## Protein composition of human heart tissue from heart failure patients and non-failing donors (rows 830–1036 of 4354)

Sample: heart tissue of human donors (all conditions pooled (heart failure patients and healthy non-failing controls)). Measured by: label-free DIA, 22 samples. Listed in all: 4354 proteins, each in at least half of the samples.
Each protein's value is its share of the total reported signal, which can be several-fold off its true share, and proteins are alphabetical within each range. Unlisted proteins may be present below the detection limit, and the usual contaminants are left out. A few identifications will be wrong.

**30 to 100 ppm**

| gene name | description |
| --- | --- |
| A1BG | Alpha-1B-glycoprotein |
| AASS | Alpha-aminoadipic semialdehyde synthase, mitochondrial |
| ABHD10 | Palmitoyl-protein thioesterase ABHD10, mitochondrial |
| ACAD8 | Isobutyryl-CoA dehydrogenase, mitochondrial |
| ACP1 | Low molecular weight phosphotyrosine protein phosphatase |
| ACTR1A | Alpha-centractin |
| ACTR2 | Actin-related protein 2 |
| ACTR3 | Actin-related protein 3 |
| AGK | Acylglycerol kinase, mitochondrial |
| AMT | Aminomethyltransferase, mitochondrial |
| ANXA1 | Annexin A1 |
| AP2M1 | AP-2 complex subunit mu |
| APEH | Acylamino-acid-releasing enzyme |
| APOA4 | Apolipoprotein A-IV |
| ARL8A | ADP-ribosylation factor-like protein 8A |
| ARL8B | ADP-ribosylation factor-like protein 8B |
| ARPC1A | Actin-related protein 2/3 complex subunit 1A |
| ARPC2 | Actin-related protein 2/3 complex subunit 2 |
| ASPN | Asporin |
| ATAD1 | Outer mitochondrial transmembrane helix translocase |
| ATP1A1 | Sodium/potassium-transporting ATPase subunit alpha-1 |
| ATP2B4 | Plasma membrane calcium-transporting ATPase 4 |
| AZGP1 | Zinc-alpha-2-glycoprotein |
| BAG3 | BAG family molecular chaperone regulator 3 |
| BCAM | Basal cell adhesion molecule |
| BCS1L | Mitochondrial chaperone BCS1 |
| BZW2 | eIF5-mimic protein 1 |
| C4A | Complement C4-A |
| CALU | Calumenin |
| CAP2 | Adenylyl cyclase-associated protein 2 |
| CAPN2 | Calpain-2 catalytic subunit |
| CAT | Catalase |
| CCT2 | T-complex protein 1 subunit beta |
| CCT3 | T-complex protein 1 subunit gamma |
| CCT5 | T-complex protein 1 subunit epsilon |
| CCT6A | T-complex protein 1 subunit zeta |
| CCT7 | T-complex protein 1 subunit eta |
| CD47 | Leukocyte surface antigen CD47 |
| CES2 | Cocaine esterase |
| CLIC1 | Chloride intracellular channel protein 1 |
| CLTB | Clathrin light chain B |
| CMPK1 | UMP-CMP kinase |
| COL10A1 | Collagen alpha-1(X) chain |
| COL5A2 | Collagen alpha-2(V) chain |
| COL6A6 | Collagen alpha-6(VI) chain |
| CPVL | Probable serine carboxypeptidase CPVL |
| CST3 | Cystatin-C |
| DARS1 | Aspartate--tRNA ligase, cytoplasmic |
| DDX1 | ATP-dependent RNA helicase DDX1 |
| DDX39B | Spliceosome RNA helicase DDX39B |
| DDX3X | ATP-dependent RNA helicase DDX3X |
| DNAJB4 | DnaJ homolog subfamily B member 4 |
| DNAJC11 | DnaJ homolog subfamily C member 11 |
| DPYSL3 | Dihydropyrimidinase-related protein 3 |
| DYNLL2 | Dynein light chain 2, cytoplasmic |
| EFEMP1 | EGF-containing fibulin-like extracellular matrix protein 1 |
| EHD1 | EH domain-containing protein 1 |
| EIF2S1 | Eukaryotic translation initiation factor 2 subunit 1 |
| EIF2S3 | Eukaryotic translation initiation factor 2 subunit 3 |
| ELOB | Elongin-B |
| EPHX1 | Epoxide hydrolase 1 |
| FAM210A | Protein FAM210A |
| FAU | Ubiquitin-like FUBI-ribosomal protein eS30 fusion protein |
| FBLN2 | Fibulin-2 |
| FECH | Ferrochelatase, mitochondrial |
| FKBP3 | Peptidyl-prolyl cis-trans isomerase FKBP3 |
| FSCN1 | Fascin |
| GDI1 | Rab GDP dissociation inhibitor alpha |
| GET4 | Golgi to ER traffic protein 4 homolog |
| GLRX | Glutaredoxin-1 |
| GNA11 | Guanine nucleotide-binding protein subunit alpha-11 |
| GNAS | Guanine nucleotide-binding protein G(s) subunit alpha isoforms XLas |
| GPX1 | Glutathione peroxidase 1 |
| GPX4 | Phospholipid hydroperoxide glutathione peroxidase GPX4 |
| GRPEL1 | GrpE protein homolog 1, mitochondrial |
| HAPLN1 | Hyaluronan and proteoglycan link protein 1 |
| HEBP1 | Heme-binding protein 1 |
| HEBP2 | Heme-binding protein 2 |
| HINT2 | Adenosine 5'-monophosphoramidase HINT2 |
| HMGCL | Hydroxymethylglutaryl-CoA lyase, mitochondrial |
| HNRNPD | Heterogeneous nuclear ribonucleoprotein D0 |
| HNRNPM | Heterogeneous nuclear ribonucleoprotein M |
| IGHG3 | Immunoglobulin heavy constant gamma 3 |
| IGHV1-2 | Immunoglobulin heavy variable 1-2 |
| IGHV3-7 | Immunoglobulin heavy variable 3-7 |
| IGHV3OR16-9 | Immunoglobulin heavy variable 3/OR16-9 (non-functional) |
| IGKV4-1 | Immunoglobulin kappa variable 4-1 |
| IGLL5 | Immunoglobulin lambda-like polypeptide 5 |
| ITIH1 | Inter-alpha-trypsin inhibitor heavy chain H1 |
| ITIH2 | Inter-alpha-trypsin inhibitor heavy chain H2 |
| KLHL41 | Kelch-like protein 41 |
| L2HGDH | L-2-hydroxyglutarate dehydrogenase, mitochondrial |
| LACTB | Serine beta-lactamase-like protein LACTB, mitochondrial |
| LAMA4 | Laminin subunit alpha-4 |
| LAMP1 | Lysosome-associated membrane glycoprotein 1 |
| LANCL1 | Glutathione S-transferase LANCL1 |
| LAP3 | Cytosol aminopeptidase |
| LARS1 | Leucine--tRNA ligase, cytoplasmic |
| LDHD | Probable D-lactate dehydrogenase, mitochondrial |
| LMO7 | LIM domain only protein 7 |
| LPP | Lipoma-preferred partner |
| LRRC47 | Leucine-rich repeat-containing protein 47 |
| LTA4H | Leukotriene A-4 hydrolase |
| MAP2K2 | Dual specificity mitogen-activated protein kinase kinase 2 |
| MAP3K20 | Mitogen-activated protein kinase kinase kinase 20 |
| MAP4 | Microtubule-associated protein 4 |
| MFAP4 | Microfibril-associated glycoprotein 4 |
| MFN2 | Mitofusin-2 |
| MICAL3 | [F-actin]-monooxygenase MICAL3 |
| MIF | Macrophage migration inhibitory factor |
| MRPS16 | Small ribosomal subunit protein bS16m |
| MRPS33 | Small ribosomal subunit protein mS33 |
| MT-CO3 | Cytochrome c oxidase subunit 3 |
| MTCH1 | Mitochondrial carrier homolog 1 |
| NAP1L4 | Nucleosome assembly protein 1-like 4 |
| NCL | Nucleolin |
| NEK7 | Serine/threonine-protein kinase Nek7 |
| NES | Nestin |
| NFS1 | Cysteine desulfurase |
| NIBAN1 | Protein Niban 1 |
| NPC2 | NPC intracellular cholesterol transporter 2 |
| NQO2 | Ribosyldihydronicotinamide dehydrogenase [quinone] |
| PA2G4 | Proliferation-associated protein 2G4 |
| PCCA | Propionyl-CoA carboxylase alpha chain, mitochondrial |
| PDIA6 | Protein disulfide-isomerase A6 |
| PDK1 | [Pyruvate dehydrogenase (acetyl-transferring)] kinase isozyme 1, mitochondrial |
| PDXK | Pyridoxal kinase |
| PFDN2 | Prefoldin subunit 2 |
| PGD | 6-phosphogluconate dehydrogenase, decarboxylating |
| PGRMC2 | Membrane-associated progesterone receptor component 2 |
| PLA2G2A | Phospholipase A2, membrane associated |
| PLCXD3 | PI-PLC X domain-containing protein 3 |
| PMPCB | Mitochondrial-processing peptidase subunit beta |
| POPDC2 | Popeye domain-containing protein 2 |
| PPIL1 | Peptidyl-prolyl cis-trans isomerase-like 1 |
| PPP2CA | Serine/threonine-protein phosphatase 2A catalytic subunit alpha isoform |
| PPP2R2A | Serine/threonine-protein phosphatase 2A 55 kDa regulatory subunit B alpha isoform |
| PSMA5 | Proteasome subunit alpha type-5 |
| PSMB3 | Proteasome subunit beta type-3 |
| PSMB4 | Proteasome subunit beta type-4 |
| PSMB7 | Proteasome subunit beta type-7 |
| PSMC2 | 26S proteasome regulatory subunit 7 |
| PSMC3 | 26S proteasome regulatory subunit 6A |
| PSME2 | Proteasome activator complex subunit 2 |
| PTGES3 | Prostaglandin E synthase 3 |
| PTPN11 | Tyrosine-protein phosphatase non-receptor type 11 |
| PURA | Transcriptional activator protein Pur-alpha |
| RAB14 | Ras-related protein Rab-14 |
| RAB1A | Ras-related protein Rab-1A |
| RARS1 | Arginine--tRNA ligase, cytoplasmic |
| RDH14 | Retinol dehydrogenase 14 |
| RIDA | 2-iminobutanoate/2-iminopropanoate deaminase |
| RMDN1 | Regulator of microtubule dynamics protein 1 |
| RPL18A | Large ribosomal subunit protein eL20 |
| RPL28 | Large ribosomal subunit protein eL28 |
| RPL30 | Large ribosomal subunit protein eL30 |
| RPL36 | Large ribosomal subunit protein eL36 |
| RPS10 | Small ribosomal subunit protein eS10 |
| RPS12 | Small ribosomal subunit protein eS12 |
| RPS15 | Small ribosomal subunit protein uS19 |
| RPS17 | Small ribosomal subunit protein eS17 |
| RPS29 | Small ribosomal subunit protein uS14 |
| RRAS2 | Ras-related protein R-Ras2 |
| RSU1 | Ras suppressor protein 1 |
| RTCB | RNA-splicing ligase RtcB homolog |
| RTN4IP1 | NAD(P)H oxidoreductase RTN4IP1, mitochondrial |
| S100A1 | Protein S100-A1 |
| S100A13 | Protein S100-A13 |
| S100A8 | Protein S100-A8 |
| SAA2 | Serum amyloid A-2 protein |
| SCP2 | Sterol carrier protein 2 |
| SDR39U1 | Epimerase family protein SDR39U1 |
| SEPTIN2 | Septin-2 |
| SERPINB8 | Serpin B8 |
| SERPING1 | Plasma protease C1 inhibitor |
| SFPQ | Splicing factor, proline- and glutamine-rich |
| SLC16A1 | Monocarboxylate transporter 1 |
| SLC25A24 | Mitochondrial adenyl nucleotide antiporter SLC25A24 |
| SLC27A1 | Long-chain fatty acid transport protein 1 |
| SLC27A6 | Long-chain fatty acid transport protein 6 |
| SLC8A1 | Sodium/calcium exchanger 1 |
| SMPX | Small muscular protein |
| SPTB | Spectrin beta chain, erythrocytic |
| SRI | Sorcin |
| SRSF2 | Serine/arginine-rich splicing factor 2 |
| SRSF7 | Serine/arginine-rich splicing factor 7 |
| STIP1 | Stress-induced-phosphoprotein 1 |
| STOM | Stomatin |
| SUOX | Sulfite oxidase, mitochondrial |
| TACO1 | Translational activator of cytochrome c oxidase 1 |
| TANGO2 | Transport and Golgi organization protein 2 homolog |
| TIMM44 | Mitochondrial import inner membrane translocase subunit TIM44 |
| TIMP3 | Metalloproteinase inhibitor 3 |
| TJP2 | Tight junction protein 2 |
| TLN2 | Talin-2 |
| TMED10 | Transmembrane emp24 domain-containing protein 10 |
| TMEM126A | Transmembrane protein 126A |
| TMEM43 | Transmembrane protein 43 |
| TMLHE | Trimethyllysine dioxygenase, mitochondrial |
| TPSB2/TPSAB1 | Tryptase beta-2 |
| TRA2B | Transformer-2 protein homolog beta |
| TSPO | Translocator protein |
| TXNL1 | Thioredoxin-like protein 1 |
| UBE2M | NEDD8-conjugating enzyme Ubc12 |
| USP14 | Ubiquitin carboxyl-terminal hydrolase 14 |
| VAPB | Vesicle-associated membrane protein-associated protein B/C |
| VAT1 | Synaptic vesicle membrane protein VAT-1 homolog |